Metabolites identified in spent coffee grounds fermented by Paenibacillus alvei

Paenibacillus alvei, a spore-forming soil and insect-associated bacterium, was grown directly on spent coffee grounds for up to eight days. Whole cultures, grounds included, were extracted with methanol and analysed by LC-MS/MS in positive ion mode. Names come from library matching of fragment spectra and cover only a small part of the extract.

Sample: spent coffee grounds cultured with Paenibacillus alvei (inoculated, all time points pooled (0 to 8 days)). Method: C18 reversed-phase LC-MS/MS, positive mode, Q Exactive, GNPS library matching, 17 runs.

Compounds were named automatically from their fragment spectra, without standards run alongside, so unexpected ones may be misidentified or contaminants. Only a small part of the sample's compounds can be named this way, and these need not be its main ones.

metabolite,runs_found_in
Chlorogenic acid,14/17
Citric acid,14/17
pyroGlu-Pro,14/17
"3,4-Dimethoxycinnamic acid",13/17
Phenylalanine,5/17
Pantothenic acid,3/17
N-Acetylphenylalanine,2/17

Most of the named compounds, such as chlorogenic acid, 3,4-dimethoxycinnamic acid and citric acid, come from the coffee substrate itself rather than from the bacterium. Pantothenic acid (vitamin B5) and N-acetylphenylalanine are plausible microbial contributions.